== Glycine max A0A0R0F896, Serine aminopeptidase S33 domain-containing protein ==

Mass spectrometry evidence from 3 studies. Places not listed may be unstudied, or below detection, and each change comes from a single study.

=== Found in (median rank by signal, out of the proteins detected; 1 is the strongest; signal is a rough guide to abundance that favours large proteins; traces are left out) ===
- seed  #1300 of 3500 (1 study)
- alternative protein food  #2400 of 4300 (1 study)
- leaf  #3400 of 7200 (1 study)